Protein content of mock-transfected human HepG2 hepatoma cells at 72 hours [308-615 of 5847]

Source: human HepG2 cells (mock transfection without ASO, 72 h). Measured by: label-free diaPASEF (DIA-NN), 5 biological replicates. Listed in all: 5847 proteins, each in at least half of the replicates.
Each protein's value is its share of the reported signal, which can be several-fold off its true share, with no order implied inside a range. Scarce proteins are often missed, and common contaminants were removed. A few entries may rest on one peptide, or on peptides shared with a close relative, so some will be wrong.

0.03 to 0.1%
• AARS1, Alanine--tRNA ligase, cytoplasmic [P49588]
• ABAT, 4-aminobutyrate aminotransferase, mitochondrial [P80404]
• ACAA2, 3-ketoacyl-CoA thiolase, mitochondrial [P42765]
• ACADM, Medium-chain specific acyl-CoA dehydrogenase, mitochondrial [P11310]
• ACIN1, Apoptotic chromatin condensation inducer in the nucleus [Q9UKV3]
• ACLY, ATP-citrate synthase [P53396]
• ACOT2, Acyl-coenzyme A thioesterase 2, mitochondrial [P49753]
• ACOT7, Cytosolic acyl coenzyme A thioester hydrolase [O00154]
• ACOX1, Peroxisomal acyl-coenzyme A oxidase 1 [Q15067]
• ACSL3, Fatty acid CoA ligase Acsl3 [O95573]
• ACSL4, Long-chain-fatty-acid--CoA ligase 4 [O60488]
• ACTN3, Alpha-actinin-3 [Q08043]
• ACTR2, Actin-related protein 2 [P61160]
• AHSA1, Activator of 90 kDa heat shock protein ATPase homolog 1 [O95433]
• AK2, Adenylate kinase 2, mitochondrial [P54819]
• AK3, GTP:AMP phosphotransferase AK3, mitochondrial [Q9UIJ7]
• AK4, Adenylate kinase 4, mitochondrial [P27144]
• AKR1B1, Aldo-keto reductase family 1 member B1 [P15121]
• AKR1B10, Aldo-keto reductase family 1 member B10 [O60218]
• ALDH1B1, Aldehyde dehydrogenase X, mitochondrial [P30837]
• ALDH2, Aldehyde dehydrogenase, mitochondrial [P05091]
• ALDH4A1, Delta-1-pyrroline-5-carboxylate dehydrogenase, mitochondrial [P30038]
• ALDH6A1, Methylmalonate-semialdehyde/malonate-semialdehyde dehydrogenase [acylating], mitochondrial [Q02252]
• ANXA4, Annexin A4 [P09525]
• APMAP, Adipocyte plasma membrane-associated protein [Q9HDC9]
• ARF3, ADP-ribosylation factor 3 [P61204]
• ARPC4, Actin-related protein 2/3 complex subunit 4 [P59998]
• ATP1A3, Sodium/potassium-transporting ATPase subunit alpha-3 [P13637]
• ATP1A4, Sodium/potassium-transporting ATPase subunit alpha-4 [Q13733]
• ATP1B1, Sodium/potassium-transporting ATPase subunit beta-1 [P05026]
• ATP5F1C, ATP synthase F(1) complex subunit gamma, mitochondrial [P36542]
• ATP5F1D, ATP synthase F(1) complex subunit delta, mitochondrial [P30049]
• ATP5ME, ATP synthase F(0) complex subunit e, mitochondrial [P56385]
• ATP5MF, ATP synthase F(0) complex subunit f, mitochondrial [P56134]
• ATP5MG, ATP synthase F(0) complex subunit g, mitochondrial [O75964]
• BANF1, Barrier-to-autointegration factor [O75531]
• BCAM, Basal cell adhesion molecule [P50895]
• BOLA2, BolA-like protein 2 [Q9H3K6]
• CACYBP, Calcyclin-binding protein [Q9HB71]
• CAP2, Adenylyl cyclase-associated protein 2 [P40123]
• CAPZB, F-actin-capping protein subunit beta [P47756]
• CARHSP1, Calcium-regulated heat-stable protein 1 [Q9Y2V2]
• CCT5, T-complex protein 1 subunit epsilon [P48643]
• CCT6B, T-complex protein 1 subunit zeta-2 [Q92526]
• CCT7, T-complex protein 1 subunit eta [Q99832]
• CDC37, Hsp90 co-chaperone Cdc37 [Q16543]
• CES1, Liver carboxylesterase 1 [P23141]
• CKAP4, Cytoskeleton-associated protein 4 [Q07065]
• CKB, Creatine kinase B-type [P12277]
• CLIC4, Chloride intracellular channel protein 4 [Q9Y696]
• CLTA, Clathrin light chain A [P09496]
• CMPK1, UMP-CMP kinase [P30085]
• CNDP2, Cytosolic non-specific dipeptidase [Q96KP4]
• CNP, 2',3'-cyclic-nucleotide 3'-phosphodiesterase [P09543]
• CNPY2, Protein canopy homolog 2 [Q9Y2B0]
• COA7, Cytochrome c oxidase assembly factor 7 [Q96BR5]
• COPA, Coatomer subunit alpha [P53621]
• COPB1, Coatomer subunit beta [P53618]
• COPB2, Coatomer subunit beta' [P35606]
• COPE, Coatomer subunit epsilon [O14579]
• COPZ1, Coatomer subunit zeta-1 [P61923]
• CORO1C, Coronin-1C [Q9ULV4]
• COX7C, Cytochrome c oxidase subunit 7C, mitochondrial [P15954]
• CPNE1, Copine-1 [Q99829]
• CPVL, Probable serine carboxypeptidase CPVL [Q9H3G5]
• CROCC, Rootletin [Q5TZA2]
• CRYZ, Quinone oxidoreductase [Q08257]
• CSE1L, Exportin-2 [P55060]
• CSTB, Cystatin-B [P04080]
• CTSD, Cathepsin D [P07339]
• CYB5A, Cytochrome b5 [P00167]
• DAD1, Dolichyl-diphosphooligosaccharide--protein glycosyltransferase subunit DAD1 [P61803]
• DDT, D-dopachrome decarboxylase [P30046]
• DDX17, Probable ATP-dependent RNA helicase DDX17 [Q92841]
• DDX21, Nucleolar RNA helicase 2 [Q9NR30]
• DDX39B, Spliceosome RNA helicase DDX39B [Q13838]
• DEK, Protein DEK [P35659]
• DHCR24, Delta(24)-sterol reductase [Q15392]
• DLST, Dihydrolipoyllysine-residue succinyltransferase component of 2-oxoglutarate dehydrogenase complex, mitochondrial [P36957]
• DPYSL2, Dihydropyrimidinase-related protein 2 [Q16555]
• DSTN, Destrin [P60981]
• ECH1, Delta(3,5)-Delta(2,4)-dienoyl-CoA isomerase, mitochondrial [Q13011]
• ECI1, Enoyl-CoA delta isomerase 1, mitochondrial [P42126]
• EEF1B2, Elongation factor 1-beta [P24534]
• EIF1B, Eukaryotic translation initiation factor 1b [O60739]
• EIF2S2, Eukaryotic translation initiation factor 2 subunit 2 [P20042]
• EIF3B, Eukaryotic translation initiation factor 3 subunit B [P55884]
• EIF3CL, Eukaryotic translation initiation factor 3 subunit C-like protein [B5ME19]
• EIF4A3, Eukaryotic initiation factor 4A-III [P38919]
• EIF4H, Eukaryotic translation initiation factor 4H [Q15056]
• EIF5, Eukaryotic translation initiation factor 5 [P55010]
• EIF5AL1, Eukaryotic translation initiation factor 5A-1-like [Q6IS14]
• EPB41L1, Band 4.1-like protein 1 [Q9H4G0]
• ERO1A, ERO1-like protein alpha [Q96HE7]
• ESD, S-formylglutathione hydrolase [P10768]
• ETFA, Electron transfer flavoprotein subunit alpha, mitochondrial [P13804]
• EWSR1, RNA-binding protein EWS [Q01844]
• FABP5, Fatty acid-binding protein 5 [Q01469]
• FARSB, Phenylalanine--tRNA ligase beta subunit [Q9NSD9]
• FBL, rRNA 2'-O-methyltransferase fibrillarin [P22087]
• FDPS, Farnesyl pyrophosphate synthase [P14324]
• FDXR, NADPH:adrenodoxin oxidoreductase, mitochondrial [P22570]
• FGFR1, Fibroblast growth factor receptor 1 [P11362]
• FH, Fumarate hydratase, mitochondrial [P07954]
• FKBP10, Peptidyl-prolyl cis-trans isomerase FKBP10 [Q96AY3]
• FKBP2, Peptidyl-prolyl cis-trans isomerase FKBP2 [P26885]
• FLNA, Filamin-A [P21333]
• FLNB, Filamin-B [O75369]
• FLNC, Filamin-C [Q14315]
• G6PD, Glucose-6-phosphate 1-dehydrogenase [P11413]
• GALM, Galactose mutarotase [Q96C23]
• GANAB, Neutral alpha-glucosidase AB [Q14697]
• GART, Trifunctional purine biosynthetic protein adenosine-3 [P22102]
• GFPT1, Glutamine--fructose-6-phosphate aminotransferase [isomerizing] 1 [Q06210]
• GFRA1, GDNF family receptor alpha-1 [P56159]
• GLO1, Lactoylglutathione lyase [Q04760]
• GLOD4, Glyoxalase domain-containing protein 4 [Q9HC38]
• GLRX, Glutaredoxin-1 [P35754]
• GMDS, GDP-mannose 4,6 dehydratase [O60547]
• GNA12, Guanine nucleotide-binding protein subunit alpha-12 [Q03113]
• GNAT3, Guanine nucleotide-binding protein G(t) subunit alpha-3 [A8MTJ3]
• GOT1, Aspartate aminotransferase, cytoplasmic [P17174]
• GPC3, Glypican-3 [P51654]
• GRHPR, Glyoxylate reductase/hydroxypyruvate reductase [Q9UBQ7]
• GRPEL1, GrpE protein homolog 1, mitochondrial [Q9HAV7]
• GSS, Glutathione synthetase [P48637]
• H1-0, Histone H1.0 [P07305]
• HDGF, Hepatoma-derived growth factor [P51858]
• HMGB1, High mobility group protein B1 [P09429]
• HMGB2, High mobility group protein B2 [P26583]
• HNRNPAB, Heterogeneous nuclear ribonucleoprotein A/B [Q99729]
• HNRNPF, Heterogeneous nuclear ribonucleoprotein F [P52597]
• HNRNPH3, Heterogeneous nuclear ribonucleoprotein H3 [P31942]
• HNRNPL, Heterogeneous nuclear ribonucleoprotein L [P14866]
• HSD17B4, Peroxisomal multifunctional enzyme type 2 [P51659]
• IARS1, Isoleucine--tRNA ligase, cytoplasmic [P41252]
• IDH2, Isocitrate dehydrogenase [NADP], mitochondrial [P48735]
• ILF2, Interleukin enhancer-binding factor 2 [Q12905]
• ILF3, Interleukin enhancer-binding factor 3 [Q12906]
• IMPDH2, Inosine-5'-monophosphate dehydrogenase 2 [P12268]
• IPO5, Importin-5 [O00410]
• KARS1, Lysine--tRNA ligase [Q15046]
• KAT8, Histone acetyltransferase KAT8 [Q9H7Z6]
• KHDRBS1, KH domain-containing, RNA-binding, signal transduction-associated protein 1 [Q07666]
• KHSRP, Far upstream element-binding protein 2 [Q92945]
• KIF5B, Kinesin-1 heavy chain [P33176]
• KMT2D, Histone-lysine N-methyltransferase 2D [O14686]
• KPNB1, Importin subunit beta-1 [Q14974]
• LAMP1, Lysosome-associated membrane glycoprotein 1 [P11279]
• LASP1, LIM and SH3 domain protein 1 [Q14847]
• LDHB, L-lactate dehydrogenase B chain [P07195]
• LMAN1, Protein ERGIC-53 [P49257]
• LMNB2, Lamin-B2 [Q03252]
• LYZ, Lysozyme C [P61626]
• MAGOH, Protein mago nashi homolog [P61326]
• MAPK1, Mitogen-activated protein kinase 1 [P28482]
• MAPK3, Mitogen-activated protein kinase 3 [P27361]
• MATR3, Matrin-3 [P43243]
• MGST1, Microsomal glutathione S-transferase 1 [P10620]
• MICAL2, [F-actin]-monooxygenase MICAL2 [O94851]
• MOGS, Mannosyl-oligosaccharide glucosidase [Q13724]
• MRPL12, Large ribosomal subunit protein bL12m [P52815]
• MRPL38, Large ribosomal subunit protein mL38 [Q96DV4]
• MRPS18B, Small ribosomal subunit protein mS40 [Q9Y676]
• MTHFD1, C-1-tetrahydrofolate synthase, cytoplasmic [P11586]
• MYDGF, Myeloid-derived growth factor [Q969H8]
• MYL6, Myosin light polypeptide 6 [P60660]
• NANS, N-acetylneuraminate-9-phosphate synthase [Q9NR45]
• NAP1L1, Nucleosome assembly protein 1-like 1 [P55209]
• NDUFA4, Cytochrome c oxidase subunit NDUFA4 [O00483]
• NDUFS2, NADH dehydrogenase [ubiquinone] iron-sulfur protein 2, mitochondrial [O75306]
• NDUFV2, NADH dehydrogenase [ubiquinone] flavoprotein 2, mitochondrial [P19404]
• NEDD8, Ubiquitin-like protein NEDD8 [Q15843]
• NHERF1, Na(+)/H(+) exchange regulatory cofactor NHE-RF1 [O14745]
• NIPSNAP1, Protein NipSnap homolog 1 [Q9BPW8]
• NOP58, Nucleolar protein 58 [Q9Y2X3]
• NUDC, Nuclear migration protein nudC [Q9Y266]
• NUDT5, ADP-sugar pyrophosphatase [Q9UKK9]
• NUTF2, Nuclear transport factor 2 [P61970]
• OLA1, Obg-like ATPase 1 [Q9NTK5]
• OPLAH, 5-oxoprolinase [O14841]
• PABPC1, Polyadenylate-binding protein 1 [P11940]
• PABPN1, Polyadenylate-binding protein 2 [Q86U42]
• PCBD1, Pterin-4-alpha-carbinolamine dehydratase [P61457]
• PGRMC2, Membrane-associated progesterone receptor component 2 [O15173]
• PLEC, Plectin [Q15149]
• PLS3, Plastin-3 [P13797]
• POR, NADPH--cytochrome P450 reductase [P16435]
• PPA1, Inorganic pyrophosphatase [Q15181]
• PPA2, Inorganic pyrophosphatase 2, mitochondrial [Q9H2U2]
• PPIF, Peptidyl-prolyl cis-trans isomerase F, mitochondrial [P30405]
• PPP1CC, Serine/threonine-protein phosphatase PP1-gamma catalytic subunit [P36873]
• PPP2R1A, Serine/threonine-protein phosphatase 2A 65 kDa regulatory subunit A alpha isoform [P30153]
• PRDX4, Peroxiredoxin-4 [Q13162]
• PRKDC, DNA-dependent protein kinase catalytic subunit [P78527]
• PRPF8, Pre-mRNA-processing-splicing factor 8 [Q6P2Q9]
• PSAP, Prosaposin [P07602]
• PSMA1, Proteasome subunit alpha type-1 [P25786]
• PSMA3, Proteasome subunit alpha type-3 [P25788]
• PSMA4, Proteasome subunit alpha type-4 [P25789]
• PSMA6, Proteasome subunit alpha type-6 [P60900]
• PSMB1, Proteasome subunit beta type-1 [P20618]
• PSMB2, Proteasome subunit beta type-2 [P49721]
• PSMB4, Proteasome subunit beta type-4 [P28070]
• PSMB6, Proteasome subunit beta type-6 [P28072]
• PSMB7, Proteasome subunit beta type-7 [Q99436]
• PSMD1, 26S proteasome non-ATPase regulatory subunit 1 [Q99460]
• PSMD13, 26S proteasome non-ATPase regulatory subunit 13 [Q9UNM6]
• PSMD2, 26S proteasome non-ATPase regulatory subunit 2 [Q13200]
• PSMD7, 26S proteasome non-ATPase regulatory subunit 7 [P51665]
• PSME3, Proteasome activator complex subunit 3 [P61289]
• PTBP1, Polypyrimidine tract-binding protein 1 [P26599]
• PTGES3, Prostaglandin E synthase 3 [Q15185]
• PYCR1, Pyrroline-5-carboxylate reductase 1, mitochondrial [P32322]
• PYGL, Glycogen phosphorylase, liver form [P06737]
• RAB1B, Ras-related protein Rab-1B [Q9H0U4]
• RAB7A, Ras-related protein Rab-7a [P51149]
• RAD23B, UV excision repair protein RAD23 homolog B [P54727]
• RALYL, RNA-binding Raly-like protein [Q86SE5]
• RANBP1, Ran-specific GTPase-activating protein [P43487]
• RANBP2, E3 SUMO-protein ligase RanBP2 [P49792]
• RAP1B, Ras-related protein Rap-1b [P61224]
• RARS1, Arginine--tRNA ligase, cytoplasmic [P54136]
• RBM8A, RNA-binding protein 8A [Q9Y5S9]
• RCC1, Regulator of chromosome condensation [P18754]
• RHOC, Rho-related GTP-binding protein RhoC [P08134]
• RIC1, Guanine nucleotide exchange factor subunit RIC1 [Q4ADV7]
• RPL10, Large ribosomal subunit protein uL16 [P27635]
• RPL17, Large ribosomal subunit protein uL22 [P18621]
• RPL23, Large ribosomal subunit protein uL14 [P62829]
• RPL24, Large ribosomal subunit protein eL24 [P83731]
• RPL3, Large ribosomal subunit protein uL3 [P39023]
• RPL30, Large ribosomal subunit protein eL30 [P62888]
• RPL35, Large ribosomal subunit protein uL29 [P42766]
• RPL5, Large ribosomal subunit protein uL18 [P46777]
• RPS10, Small ribosomal subunit protein eS10 [P46783]
• RPS13, Small ribosomal subunit protein uS15 [P62277]
• RPS21, Small ribosomal subunit protein eS21 [P63220]
• RPS24, Small ribosomal subunit protein eS24 [P62847]
• RPS26, Small ribosomal subunit protein eS26 [P62854]
• RPS27, Small ribosomal subunit protein eS27 [P42677]
• RPS27L, Ribosomal protein eS27-like [Q71UM5]
• RPS4Y1, Small ribosomal subunit protein eS4, Y isoform 1 [P22090]
• RPS4Y2, Small ribosomal subunit protein eS4, Y isoform 2 [Q8TD47]
• RPS6KA2, Ribosomal protein S6 kinase alpha-2 [Q15349]
• RSL1D1, Ribosomal L1 domain-containing protein 1 [O76021]
• RTCB, RNA-splicing ligase RtcB homolog [Q9Y3I0]
• RTN4, Reticulon-4 [Q9NQC3]
• RUVBL1, RuvB-like 1 [Q9Y265]
• RUVBL2, RuvB-like 2 [Q9Y230]
• SAE1, SUMO-activating enzyme subunit 1 [Q9UBE0]
• SARNP, SAP domain-containing ribonucleoprotein [P82979]
• SEC11A, Signal peptidase complex catalytic subunit SEC11A [P67812]
• SEC13, Protein SEC13 homolog [P55735]
• SEC31A, Protein transport protein Sec31A [O94979]
• SEC61B, Protein transport protein Sec61 subunit beta [P60468]
• SF3B1, Splicing factor 3B subunit 1 [O75533]
• SF3B3, Splicing factor 3B subunit 3 [Q15393]
• SLC25A1, Tricarboxylate transport protein, mitochondrial [P53007]
• SLC25A12, Electrogenic aspartate/glutamate antiporter SLC25A12, mitochondrial [O75746]
• SLC25A3, Solute carrier family 25 member 3 [Q00325]
• SLC3A2, Amino acid transporter heavy chain SLC3A2 [P08195]
• SLIRP, SRA stem-loop-interacting RNA-binding protein, mitochondrial [Q9GZT3]
• SND1, Staphylococcal nuclease domain-containing protein 1 [Q7KZF4]
• SNRNP70, U1 small nuclear ribonucleoprotein 70 kDa [P08621]
• SNRPE, Small nuclear ribonucleoprotein E [P62304]
• SNRPGP15, Putative small nuclear ribonucleoprotein G-like protein 15 [A8MWD9]
• SNTB1, Beta-1-syntrophin [Q13884]
• SPTAN1, Spectrin alpha chain, non-erythrocytic 1 [Q13813]
• SPTBN2, Spectrin beta chain, non-erythrocytic 2 [O15020]
• SRM, Spermidine synthase [P19623]
• SRP14, Signal recognition particle 14 kDa protein [P37108]
• SRP9, Signal recognition particle 9 kDa protein [P49458]
• SRSF7, Serine/arginine-rich splicing factor 7 [Q16629]
• SRSF9, Serine/arginine-rich splicing factor 9 [Q13242]
• SSBP1, Single-stranded DNA-binding protein, mitochondrial [Q04837]
• SSR1, Translocon-associated protein subunit alpha [P43307]
• SSR4, Translocon-associated protein subunit delta [P51571]
• SSRP1, FACT complex subunit SSRP1 [Q08945]
• ST13P4, Putative protein FAM10A4 [Q8IZP2]
• STMN1, Stathmin [P16949]
• SUCLG2, Succinate--CoA ligase [GDP-forming] subunit beta, mitochondrial [Q96I99]
• SUMO3, Small ubiquitin-related modifier 3 [P55854]
• SUPT16H, FACT complex subunit SPT16 [Q9Y5B9]
• SUPT6H, Transcription elongation factor SPT6 [Q7KZ85]
• SYNCRIP, Heterogeneous nuclear ribonucleoprotein Q [O60506]
• TIMM13, Mitochondrial import inner membrane translocase subunit Tim13 [Q9Y5L4]
• TMEM97, Sigma intracellular receptor 2 [Q5BJF2]
• TPD52L2, Tumor protein D54 [O43399]
• TPM1, Tropomyosin alpha-1 chain [P09493]
• TRIM23, E3 ubiquitin-protein ligase TRIM23 [P36406]
• TRIM28, Transcription intermediary factor 1-beta [Q13263]
• TRIM56, E3 ubiquitin-protein ligase TRIM56 [Q9BRZ2]
• TSN, Translin [Q15631]
• TUBB2A, Tubulin beta-2A chain [Q13885]
• U2AF1L5, Splicing factor U2AF 35 kDa subunit-like protein [P0DN76]
• U2AF2, Splicing factor U2AF 65 kDa subunit [P26368]
• UBE2I, SUMO-conjugating enzyme UBC9 [P63279]
• UBE2N, Ubiquitin-conjugating enzyme E2 N [P61088]
• UQCRFS1P1, Putative cytochrome b-c1 complex subunit Rieske-like protein 1 [P0C7P4]
• USP14, Ubiquitin carboxyl-terminal hydrolase 14 [P54578]
• VAT1, Synaptic vesicle membrane protein VAT-1 homolog [Q99536]
• VIL1, Villin-1 [P09327]
• WDR77, Methylosome protein WDR77 [Q9BQA1]
• XPO5, Exportin-5 [Q9HAV4]
• YARS1, Tyrosine--tRNA ligase, cytoplasmic [P54577]
• YWHAG, 14-3-3 protein gamma [P61981]
• YWHAQ, 14-3-3 protein theta [P27348]